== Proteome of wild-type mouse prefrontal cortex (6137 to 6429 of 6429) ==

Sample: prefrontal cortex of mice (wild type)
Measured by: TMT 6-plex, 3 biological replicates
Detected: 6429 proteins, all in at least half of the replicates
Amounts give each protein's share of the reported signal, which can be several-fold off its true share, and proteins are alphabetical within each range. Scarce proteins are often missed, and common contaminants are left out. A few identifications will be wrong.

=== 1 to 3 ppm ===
{"Gene name": "Adra1a", "Protein name": "Alpha-1A adrenergic receptor"}
{"Gene name": "Ahdc1", "Protein name": "Transcription factor Gibbin"}
{"Gene name": "Alg9", "Protein name": "Alpha-1,2-mannosyltransferase ALG9"}
{"Gene name": "Aqr", "Protein name": "RNA helicase aquarius"}
{"Gene name": "Arhgap31", "Protein name": "Rho GTPase-activating protein 31"}
{"Gene name": "Arhgef40", "Protein name": "Rho guanine nucleotide exchange factor 40"}
{"Gene name": "Ascc2", "Protein name": "Activating signal cointegrator 1 complex subunit 2"}
{"Gene name": "Bacc1", "Protein name": "BPTF-associated chromatin complex component 1"}
{"Gene name": "C8a", "Protein name": "Complement component C8 alpha chain"}
{"Gene name": "Cacna1g", "Protein name": "Voltage-dependent T-type calcium channel subunit alpha"}
{"Gene name": "Cyp2s1", "Protein name": "Cytochrome P450 2S1"}
{"Gene name": "Dcaf12l1", "Protein name": "DDB1- and CUL4-associated factor 12-like protein 1"}
{"Gene name": "Dnaaf9", "Protein name": "Dynein axonemal assembly factor 9"}
{"Gene name": "Dstyk", "Protein name": "Dual serine/threonine and tyrosine protein kinase"}
{"Gene name": "Eeig2", "Protein name": "EEIG family member 2"}
{"Gene name": "Fbxo21", "Protein name": "F-box only protein 21"}
{"Gene name": "Gbp6", "Protein name": "Guanylate-binding protein 6"}
{"Gene name": "Glt1d1", "Protein name": "Glycosyltransferase 1 domain-containing protein 1"}
{"Gene name": "Gtf2e2", "Protein name": "General transcription factor IIE subunit 2"}
{"Gene name": "Gtf3c1", "Protein name": "General transcription factor 3C polypeptide 1"}
{"Gene name": "Gtf3c2", "Protein name": "General transcription factor 3C polypeptide 2"}
{"Gene name": "Hykk", "Protein name": "Hydroxylysine kinase"}
{"Gene name": "Ifit3", "Protein name": "Interferon-induced protein with tetratricopeptide repeats 3"}
{"Gene name": "Ints4", "Protein name": "Integrator complex subunit 4"}
{"Gene name": "Irak1", "Protein name": "Interleukin-1 receptor-associated kinase 1"}
{"Gene name": "Josd2", "Protein name": "Josephin-2"}
{"Gene name": "Kcnt2", "Protein name": "Potassium channel subfamily T member 2"}
{"Gene name": "Lmln", "Protein name": "Leishmanolysin-like peptidase"}
{"Gene name": "Lrp4", "Protein name": "Low-density lipoprotein receptor-related protein 4"}
{"Gene name": "Lrp8", "Protein name": "Low-density lipoprotein receptor-related protein 8"}
{"Gene name": "Lztr1", "Protein name": "Leucine-zipper-like transcriptional regulator 1"}
{"Gene name": "Mapk4", "Protein name": "Mitogen-activated protein kinase 4"}
{"Gene name": "Mast4", "Protein name": "Microtubule-associated serine/threonine-protein kinase 4"}
{"Gene name": "Mbd2", "Protein name": "Methyl-CpG-binding domain protein 2"}
{"Gene name": "Mcc", "Protein name": "Mutated in colorectal cancers"}
{"Gene name": "Mcm3ap", "Protein name": "Germinal-center associated nuclear protein"}
{"Gene name": "Med24", "Protein name": "Mediator of RNA polymerase II transcription subunit 24"}
{"Gene name": "Meis3/Meis1/Meis2", "Protein name": "Homeobox protein Meis3"}
{"Gene name": "Mfn1", "Protein name": "Mitofusin-1"}
{"Gene name": "Morf4l1", "Protein name": "Mortality factor 4-like protein 1"}
{"Gene name": "Nalcn", "Protein name": "Sodium leak channel NALCN"}
{"Gene name": "Nalf1", "Protein name": "NALCN channel auxiliary factor 1"}
{"Gene name": "Ncbp3", "Protein name": "Nuclear cap-binding protein subunit 3"}
{"Gene name": "Nckap1l", "Protein name": "Nck-associated protein 1-like"}
{"Gene name": "Nde1", "Protein name": "Nuclear distribution protein nudE homolog 1"}
{"Gene name": "Neu4", "Protein name": "Sialidase-4"}
{"Gene name": "Nr2f1/Nr2f2", "Protein name": "COUP transcription factor 1"}
{"Gene name": "Nup37", "Protein name": "Nucleoporin Nup37"}
{"Gene name": "Olfml3", "Protein name": "Olfactomedin-like protein 3"}
{"Gene name": "Pan2", "Protein name": "PAN2-PAN3 deadenylation complex catalytic subunit Pan2"}
{"Gene name": "Pcbp4", "Protein name": "Poly(rC)-binding protein 4"}
{"Gene name": "Pcif1", "Protein name": "mRNA (2'-O-methyladenosine-N(6)-)-methyltransferase"}
{"Gene name": "Pcolce", "Protein name": "Procollagen C-endopeptidase enhancer 1"}
{"Gene name": "Pex3", "Protein name": "Peroxisomal biogenesis factor 3"}
{"Gene name": "Pf4", "Protein name": "Platelet factor 4"}
{"Gene name": "Pgap4", "Protein name": "GPI-N-acetylgalactosamine transferase PGAP4"}
{"Gene name": "Pigg", "Protein name": "Phosphatidylinositol glycan anchor biosynthesis, class G"}
{"Gene name": "Pik3ip1", "Protein name": "Phosphoinositide-3-kinase-interacting protein 1"}
{"Gene name": "Plcg2", "Protein name": "1-phosphatidylinositol 4,5-bisphosphate phosphodiesterase gamma-2"}
{"Gene name": "Plekhd1", "Protein name": "Pleckstrin homology domain-containing family D member 1"}
{"Gene name": "Plod3", "Protein name": "Multifunctional procollagen lysine hydroxylase and glycosyltransferase LH3"}
{"Gene name": "Polr2m", "Protein name": "DNA-directed RNA polymerase II subunit GRINL1A"}
{"Gene name": "Polr3d", "Protein name": "DNA-directed RNA polymerase III subunit RPC4"}
{"Gene name": "Psmb10", "Protein name": "Proteasome subunit beta type-10"}
{"Gene name": "Q5EBG8", "Protein name": "Uncharacterized protein C1orf50 homolog"}
{"Gene name": "Q9CWB7", "Protein name": "Glutaredoxin-like protein C5orf63 homolog"}
{"Gene name": "Rbm12b2/Rbm12b1", "Protein name": "RNA-binding protein 12B-B"}
{"Gene name": "Rbm33", "Protein name": "RNA-binding protein 33"}
{"Gene name": "Rcsd1", "Protein name": "CapZ-interacting protein"}
{"Gene name": "Retreg3", "Protein name": "Reticulophagy regulator 3"}
{"Gene name": "Rgma", "Protein name": "Repulsive guidance molecule A"}
{"Gene name": "Rnf130", "Protein name": "E3 ubiquitin-protein ligase RNF130"}
{"Gene name": "Rsrc2", "Protein name": "Arginine/serine-rich coiled-coil protein 2"}
{"Gene name": "Scn7a", "Protein name": "Sodium channel protein type 7 subunit alpha"}
{"Gene name": "Sesn3", "Protein name": "Sestrin-3"}
{"Gene name": "Sil1", "Protein name": "Nucleotide exchange factor SIL1"}
{"Gene name": "Slain2", "Protein name": "SLAIN motif-containing protein 2"}
{"Gene name": "Slco2b1", "Protein name": "Solute carrier organic anion transporter family member 2B1"}
{"Gene name": "Slitrk4", "Protein name": "SLIT and NTRK-like protein 4"}
{"Gene name": "Smad5", "Protein name": "Mothers against decapentaplegic homolog 5"}
{"Gene name": "Spire2", "Protein name": "Protein spire homolog 2"}
{"Gene name": "Sptlc2", "Protein name": "Serine palmitoyltransferase 2"}
{"Gene name": "Stn1", "Protein name": "CST complex subunit STN1"}
{"Gene name": "Sugct", "Protein name": "Succinyl-CoA:glutarate CoA-transferase"}
{"Gene name": "Tcf4/Tcf12", "Protein name": "Transcription factor 4"}
{"Gene name": "Tcp11l2", "Protein name": "T-complex protein 11-like protein 2"}
{"Gene name": "Tmem229a", "Protein name": "Transmembrane protein 229A"}
{"Gene name": "Tmem266", "Protein name": "Transmembrane protein 266"}
{"Gene name": "Tns2", "Protein name": "Tensin-2"}
{"Gene name": "Trmt11", "Protein name": "tRNA (guanine(10)-N(2))-methyltransferase TRMT11"}
{"Gene name": "Tspoap1", "Protein name": "Peripheral-type benzodiazepine receptor-associated protein 1"}
{"Gene name": "Ube2e1", "Protein name": "Ubiquitin-conjugating enzyme E2 E1"}
{"Gene name": "Utp15", "Protein name": "U3 small nucleolar RNA-associated protein 15 homolog"}
{"Gene name": "Vav1", "Protein name": "Proto-oncogene vav"}
{"Gene name": "Wdr24", "Protein name": "GATOR2 complex protein WDR24"}
{"Gene name": "Xab2", "Protein name": "Pre-mRNA-splicing factor SYF1"}
{"Gene name": "Ybx3", "Protein name": "Y-box-binding protein 3"}
{"Gene name": "Yipf3", "Protein name": "Protein YIPF3"}
{"Gene name": "Ypel5", "Protein name": "Protein yippee-like 5"}
{"Gene name": "Zdhhc9", "Protein name": "Palmitoyltransferase ZDHHC9"}
{"Gene name": "Zfyve28", "Protein name": "Lateral signaling target protein 2 homolog"}
{"Gene name": "Znf281", "Protein name": "Zinc finger protein 281"}
{"Gene name": "Zng1", "Protein name": "Zinc-regulated GTPase metalloprotein activator 1"}

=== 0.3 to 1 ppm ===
{"Gene name": "Aar2", "Protein": "Protein AAR2 homolog"}
{"Gene name": "Abca9", "Protein": "ATP-binding cassette sub-family A member 9"}
{"Gene name": "Abcb6", "Protein": "ATP-binding cassette sub-family B member 6"}
{"Gene name": "Adam9", "Protein": "Disintegrin and metalloproteinase domain-containing protein 9"}
{"Gene name": "Afap1", "Protein": "Actin filament-associated protein 1"}
{"Gene name": "Aff4", "Protein": "AF4/FMR2 family member 4"}
{"Gene name": "Amn1", "Protein": "Protein AMN1 homolog"}
{"Gene name": "Anapc4", "Protein": "Anaphase-promoting complex subunit 4"}
{"Gene name": "Ankrd50", "Protein": "Ankyrin repeat domain 50"}
{"Gene name": "Ap5z1", "Protein": "AP-5 complex subunit zeta-1"}
{"Gene name": "Apbb1ip", "Protein": "Amyloid beta A4 precursor protein-binding family B member 1-interacting protein"}
{"Gene name": "Appbp2", "Protein": "Amyloid protein-binding protein 2"}
{"Gene name": "Arhgap18", "Protein": "Rho GTPase-activating protein 18"}
{"Gene name": "Arid2", "Protein": "AT-rich interactive domain-containing protein 2"}
{"Gene name": "Atp11c", "Protein": "Phospholipid-transporting ATPase 11C"}
{"Gene name": "Atp9b", "Protein": "Probable phospholipid-transporting ATPase IIB"}
{"Gene name": "Atxn1l", "Protein": "Ataxin-1-like"}
{"Gene name": "B4galnt1", "Protein": "Beta-1,4 N-acetylgalactosaminyltransferase 1"}
{"Gene name": "Bloc1s4", "Protein": "Biogenesis of lysosome-related organelles complex 1 subunit 4"}
{"Gene name": "Brinp3", "Protein": "BMP/retinoic acid-inducible neural-specific protein 3"}
{"Gene name": "Btaf1", "Protein": "B-TFIID TATA-box binding protein associated factor 1"}
{"Gene name": "Casd1", "Protein": "N-acetylneuraminate (7)9-O-acetyltransferase"}
{"Gene name": "Ccdc97", "Protein": "Coiled-coil domain-containing protein 97"}
{"Gene name": "Ccn3", "Protein": "CCN family member 3"}
{"Gene name": "Ccnh", "Protein": "Cyclin-H"}
{"Gene name": "Ccnt2", "Protein": "Cyclin-T2"}
{"Gene name": "Ccser1", "Protein": "Serine-rich coiled-coil domain-containing protein 1"}
{"Gene name": "Cep68", "Protein": "Centrosomal protein of 68 kDa"}
{"Gene name": "Ciao2b", "Protein": "Cytosolic iron-sulfur assembly component 2B"}
{"Gene name": "Clock", "Protein": "Circadian locomoter output cycles protein kaput"}
{"Gene name": "Cmss1", "Protein": "Protein CMSS1"}
{"Gene name": "Col12a1", "Protein": "Collagen alpha-1(XII) chain"}
{"Gene name": "Coq8b", "Protein": "Atypical kinase COQ8B, mitochondrial"}
{"Gene name": "Csf1r", "Protein": "Macrophage colony-stimulating factor 1 receptor"}
{"Gene name": "Csnk1g2", "Protein": "Casein kinase I isoform gamma-2"}
{"Gene name": "Cul7", "Protein": "Cullin-7"}
{"Gene name": "Cxxc5", "Protein": "CXXC-type zinc finger protein 5"}
{"Gene name": "Cyb5d2", "Protein": "Neuferricin"}
{"Gene name": "Ddx18", "Protein": "ATP-dependent RNA helicase DDX18"}
{"Gene name": "Ddx28", "Protein": "Probable ATP-dependent RNA helicase DDX28"}
{"Gene name": "Dgcr2", "Protein": "Integral membrane protein DGCR2/IDD"}
{"Gene name": "Dhx16", "Protein": "Pre-mRNA-splicing factor ATP-dependent RNA helicase DHX16"}
{"Gene name": "Dnajc28", "Protein": "DnaJ homolog subfamily C member 28"}
{"Gene name": "Dnajc30", "Protein": "DnaJ homolog subfamily C member 30, mitochondrial"}
{"Gene name": "Dnajc4", "Protein": "DnaJ homolog subfamily C member 4"}
{"Gene name": "Dok6", "Protein": "Docking protein 6"}
{"Gene name": "Dph7", "Protein": "Diphthine methyltransferase"}
{"Gene name": "Dpy19l1", "Protein": "Protein C-mannosyl-transferase DPY19L1"}
{"Gene name": "Dusp12", "Protein": "Dual specificity protein phosphatase 12"}
{"Gene name": "Eeig1", "Protein": "Early estrogen-induced gene 1 protein"}
{"Gene name": "Emc9", "Protein": "ER membrane protein complex subunit 9"}
{"Gene name": "Ep300", "Protein": "Histone acetyltransferase p300"}
{"Gene name": "Erf", "Protein": "ETS domain-containing transcription factor ERF"}
{"Gene name": "Ess2", "Protein": "Splicing factor ESS-2 homolog"}
{"Gene name": "Fam8a1", "Protein": "Family with sequence similarity 8, member A1"}
{"Gene name": "Fbxo10", "Protein": "F-box only protein 10"}
{"Gene name": "Fbxw11/Btrc", "Protein": "F-box/WD repeat-containing protein 11"}
{"Gene name": "Fem1b", "Protein": "Protein fem-1 homolog B"}
{"Gene name": "Fmn1", "Protein": "Formin-1"}
{"Gene name": "Fv1", "Protein": "Friend virus susceptibility protein 1"}
{"Gene name": "Fyco1", "Protein": "FYVE and coiled-coil domain-containing protein 1"}
{"Gene name": "Gabpb1", "Protein": "GA-binding protein subunit beta-1"}
{"Gene name": "Ggt5", "Protein": "Glutathione hydrolase 5 proenzyme"}
{"Gene name": "Gm19410", "Protein": "Predicted gene, 19410"}
{"Gene name": "Gnl2", "Protein": "Nucleolar GTP-binding protein 2"}
{"Gene name": "Gpn1", "Protein": "GPN-loop GTPase 1"}
{"Gene name": "H6pd", "Protein": "GDH/6PGL endoplasmic bifunctional protein"}
{"Gene name": "Hapln3", "Protein": "Hyaluronan and proteoglycan link protein 3"}
{"Gene name": "Heph", "Protein": "Hephaestin"}
{"Gene name": "Hira", "Protein": "Protein HIRA"}
{"Gene name": "Hmgcr", "Protein": "3-hydroxy-3-methylglutaryl-coenzyme A reductase"}
{"Gene name": "Igtp", "Protein": "Immunity-related GTPase family M protein 3"}
{"Gene name": "Ilrun", "Protein": "Protein ILRUN"}
{"Gene name": "Itga5", "Protein": "Integrin alpha-5"}
{"Gene name": "Itgb1bp1", "Protein": "Integrin beta-1-binding protein 1"}
{"Gene name": "Itih3", "Protein": "Inter-alpha-trypsin inhibitor heavy chain H3"}
{"Gene name": "Jmjd6", "Protein": "Bifunctional arginine demethylase and lysyl-hydroxylase JMJD6"}
{"Gene name": "Kank4", "Protein": "KN motif and ankyrin repeat domain-containing protein 4"}
{"Gene name": "Kcnj2/Kcnj14", "Protein": "Inward rectifier potassium channel 2"}
{"Gene name": "Kdm5a", "Protein": "Lysine-specific demethylase 5A"}
{"Gene name": "Kiaa0319", "Protein": "Dyslexia-associated protein KIAA0319 homolog"}
{"Gene name": "Klhdc7a", "Protein": "Kelch domain-containing protein 7A"}
{"Gene name": "Klhl29", "Protein": "Kelch-like protein 29"}
{"Gene name": "Kmt2d", "Protein": "Histone-lysine N-methyltransferase 2D"}
{"Gene name": "Ldlr", "Protein": "Low-density lipoprotein receptor"}
{"Gene name": "Lratd1", "Protein": "Protein LRATD1"}
{"Gene name": "Lrrc14", "Protein": "Leucine-rich repeat-containing protein 14"}
{"Gene name": "Lypd6", "Protein": "Ly6/PLAUR domain-containing protein 6"}
{"Gene name": "Lyrm2", "Protein": "LYR motif-containing protein 2"}
{"Gene name": "Mcmbp", "Protein": "Mini-chromosome maintenance complex-binding protein"}
{"Gene name": "Med23", "Protein": "Mediator of RNA polymerase II transcription subunit 23"}
{"Gene name": "Megf9", "Protein": "Multiple epidermal growth factor-like domains protein 9"}
{"Gene name": "Mgat4b", "Protein": "Alpha-1,3-mannosyl-glycoprotein 4-beta-N-acetylglucosaminyltransferase B"}
{"Gene name": "Mnat1", "Protein": "CDK-activating kinase assembly factor MAT1"}
{"Gene name": "Mthfr", "Protein": "Methylenetetrahydrofolate reductase (NADPH)"}
{"Gene name": "Mtss1", "Protein": "Protein MTSS 1"}
{"Gene name": "Mzt2", "Protein": "Mitotic-spindle organizing protein 2"}
{"Gene name": "Nifk", "Protein": "MKI67 FHA domain-interacting nucleolar phosphoprotein"}
{"Gene name": "Nop2", "Protein": "28S rRNA (cytosine-C(5))-methyltransferase"}
{"Gene name": "Ntsr2", "Protein": "Neurotensin receptor type 2"}
{"Gene name": "Nup188", "Protein": "Nucleoporin NUP188"}
{"Gene name": "Panx2", "Protein": "Pannexin-2"}
{"Gene name": "Paqr9", "Protein": "Membrane progesterone receptor epsilon"}
{"Gene name": "Pawr", "Protein": "PRKC apoptosis WT1 regulator protein"}
{"Gene name": "Pcnx3", "Protein": "Pecanex-like protein 3"}
{"Gene name": "Pdgfrb", "Protein": "Platelet-derived growth factor receptor beta"}
{"Gene name": "Pecam1", "Protein": "Platelet endothelial cell adhesion molecule"}
{"Gene name": "Phf2/Phf8", "Protein": "Lysine-specific demethylase PHF2"}
{"Gene name": "Phlpp2", "Protein": "PH domain leucine-rich repeat-containing protein phosphatase 2"}
{"Gene name": "Pkn2", "Protein": "Serine/threonine-protein kinase N2"}
{"Gene name": "Plekhb1", "Protein": "Pleckstrin homology domain-containing family B member 1"}
{"Gene name": "Pltp", "Protein": "Phospholipid transfer protein"}
{"Gene name": "Pnisr", "Protein": "Arginine/serine-rich protein PNISR"}
{"Gene name": "Pnkp", "Protein": "Bifunctional polynucleotide phosphatase/kinase"}
{"Gene name": "Pnma2", "Protein": "Paraneoplastic antigen Ma2 homolog"}
{"Gene name": "Ppp1r14b", "Protein": "Protein phosphatase 1 regulatory subunit 14B"}
{"Gene name": "Ppp1r3d", "Protein": "Protein phosphatase 1 regulatory subunit"}
{"Gene name": "Ptov1", "Protein": "Prostate tumor-overexpressed gene 1 protein homolog"}
{"Gene name": "Ptpn2", "Protein": "Tyrosine-protein phosphatase non-receptor type 2"}
{"Gene name": "Qtrt2", "Protein": "Queuine tRNA-ribosyltransferase accessory subunit 2"}
{"Gene name": "Rapgef6", "Protein": "Rap guanine nucleotide exchange factor (GEF) 6"}
{"Gene name": "Rfx1", "Protein": "MHC class II regulatory factor RFX1"}
{"Gene name": "Rfx3", "Protein": "Transcription factor RFX3"}
{"Gene name": "Rit2", "Protein": "GTP-binding protein Rit2"}
{"Gene name": "Rnf220", "Protein": "E3 ubiquitin-protein ligase Rnf220"}
{"Gene name": "Rngtt", "Protein": "mRNA-capping enzyme"}
{"Gene name": "Rpa3", "Protein": "Replication protein A 14 kDa subunit"}
{"Gene name": "Rpusd2", "Protein": "Pseudouridylate synthase RPUSD2"}
{"Gene name": "Rtf2", "Protein": "Replication termination factor 2"}
{"Gene name": "Rusc2", "Protein": "AP-4 complex accessory subunit RUSC2"}
{"Gene name": "Sanbr", "Protein": "SANT and BTB domain regulator of class switch recombination"}
{"Gene name": "Sap130", "Protein": "Histone deacetylase complex subunit SAP130"}
{"Gene name": "Secisbp2l", "Protein": "Selenocysteine insertion sequence-binding protein 2-like"}
{"Gene name": "Sema5b", "Protein": "Semaphorin-5B"}
{"Gene name": "Setd1a", "Protein": "Histone-lysine N-methyltransferase SETD1A"}
{"Gene name": "Sgsm2", "Protein": "Small G protein signaling modulator 2"}
{"Gene name": "Snx11", "Protein": "Sorting nexin-11"}
{"Gene name": "Spen", "Protein": "Msx2-interacting protein"}
{"Gene name": "Susd4", "Protein": "Sushi domain-containing protein 4"}
{"Gene name": "Tbc1d1", "Protein": "TBC1 domain family member 1"}
{"Gene name": "Tbc1d25", "Protein": "TBC1 domain family member 25"}
{"Gene name": "Tbc1d30", "Protein": "TBC1 domain family member 30"}
{"Gene name": "Tdp2", "Protein": "Tyrosyl-DNA phosphodiesterase 2"}
{"Gene name": "Tmem143", "Protein": "Transmembrane protein 143"}
{"Gene name": "Tmem200c", "Protein": "Transmembrane protein 200C"}
{"Gene name": "Tmem240", "Protein": "Transmembrane protein 240"}
{"Gene name": "Toe1", "Protein": "Target of EGR1 protein 1"}
{"Gene name": "Tprkb", "Protein": "EKC/KEOPS complex subunit Tprkb"}
{"Gene name": "Trak2", "Protein": "Trafficking protein, kinesin binding 2"}
{"Gene name": "Trim41", "Protein": "E3 ubiquitin-protein ligase TRIM41"}
{"Gene name": "Trmt10a", "Protein": "tRNA methyltransferase 10 homolog A"}
{"Gene name": "Tspan31", "Protein": "Tetraspanin-31"}
{"Gene name": "Tubgcp5", "Protein": "Gamma-tubulin complex component 5"}
{"Gene name": "Ugt8", "Protein": "2-hydroxyacylsphingosine 1-beta-galactosyltransferase"}
{"Gene name": "Uhrf2", "Protein": "E3 ubiquitin-protein ligase UHRF2"}
{"Gene name": "Ulk1", "Protein": "Serine/threonine-protein kinase ULK1"}
{"Gene name": "Unc13b", "Protein": "Protein unc-13 homolog B"}
{"Gene name": "Vcf1", "Protein": "VCP nuclear cofactor family member 1"}
{"Gene name": "Vhl", "Protein": "von Hippel-Lindau disease tumor suppressor"}
{"Gene name": "Vstm2a", "Protein": "V-set and transmembrane domain-containing protein 2A"}
{"Gene name": "Wdr53", "Protein": "WD repeat-containing protein 53"}
{"Gene name": "Xdh/Aox3/Aox4", "Protein": "Xanthine dehydrogenase/oxidase"}
{"Gene name": "Xrcc5", "Protein": "X-ray repair cross-complementing protein 5"}
{"Gene name": "Yju2", "Protein": "Splicing factor YJU2"}
{"Gene name": "Zfp869", "Protein": "Zinc finger protein 869"}
{"Gene name": "Zmym2", "Protein": "Zinc finger MYM-type protein 2"}
{"Gene name": "Zmym4", "Protein": "Zinc finger MYM-type protein 4"}
{"Gene name": "Znf280d", "Protein": "Zinc finger protein 280D"}
{"Gene name": "Znf318", "Protein": "Zinc finger protein 318"}
{"Gene name": "Znf703/Znf503", "Protein": "Zinc finger protein 703"}
{"Gene name": "Znf830", "Protein": "Zinc finger protein 830"}
{"Gene name": "Zscan18", "Protein": "Zinc finger and SCAN domain containing 18"}

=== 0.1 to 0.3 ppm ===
{"Gene": "Ambra1", "Name": "Activating molecule in BECN1-regulated autophagy protein 1"}
{"Gene": "Cd163", "Name": "Scavenger receptor cysteine-rich type 1 protein M130"}
{"Gene": "Clcn7", "Name": "H(+)/Cl(-) exchange transporter 7"}
{"Gene": "Frmpd1", "Name": "FERM and PDZ domain-containing protein 1"}
{"Gene": "Gkap1", "Name": "G kinase-anchoring protein 1"}
{"Gene": "Glyctk", "Name": "Glycerate kinase"}
{"Gene": "Gpatch1", "Name": "G patch domain-containing protein 1"}
{"Gene": "Kmt2a", "Name": "Histone-lysine N-methyltransferase 2A"}
{"Gene": "Lzts2", "Name": "Leucine zipper putative tumor suppressor 2"}
{"Gene": "Ntaq1", "Name": "Protein N-terminal glutamine amidohydrolase"}
{"Gene": "Patl1", "Name": "Protein PAT1 homolog 1"}
{"Gene": "Pot1", "Name": "Protection of telomeres protein 1"}
{"Gene": "Rai1", "Name": "Retinoic acid-induced protein 1"}
{"Gene": "Rnf115", "Name": "E3 ubiquitin-protein ligase RNF115"}
{"Gene": "Txlng", "Name": "Gamma-taxilin"}
{"Gene": "Vwa5b1", "Name": "von Willebrand factor A domain-containing protein 5B1"}

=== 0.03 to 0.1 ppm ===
{"Symbol": "Eif2ak4", "Protein": "eIF-2-alpha kinase GCN2"}
{"Symbol": "Exph5", "Protein": "Exophilin-5"}